CRYBA4 – Beta-crystallin A4, Homo sapiens

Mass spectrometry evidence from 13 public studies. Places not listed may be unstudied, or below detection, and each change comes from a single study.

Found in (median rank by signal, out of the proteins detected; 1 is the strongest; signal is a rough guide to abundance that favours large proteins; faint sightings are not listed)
- lens [#7 of 880 (2 studies)]
- anterior lens capsule [#86 of 5500 (1 study)]
- teratoma [#460 of 3400 (1 study)]
- aqueous humor [#420 of 1300 (2 studies, 100 to 730)]
- vitreous humor [#300 of 560 (3 studies, 62 to 360)]
- stem cell-derived cardiomyocyte aggregates [#2400 of 4000 (1 study)]

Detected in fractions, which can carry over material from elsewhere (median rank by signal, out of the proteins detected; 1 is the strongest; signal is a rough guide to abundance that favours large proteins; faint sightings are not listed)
- lens, urea-insoluble fraction [#14 of 400 (1 study)]
- aqueous humor, depleted of abundant proteins [#130 of 530 (1 study)]
- hippocampus, RIPA buffer extract [#1100 of 4200 (1 study)]
- retina, RIPA buffer extract [#1100 of 4600 (1 study)]
- retina, lysis buffer extract [#1200 of 4400 (1 study)]

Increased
- co-culture with neural progenitor cells vs spheroids alone [human MCF-7 breast cancer cells FACS-sorted from 3D spheroids]: 2.5x (n=4)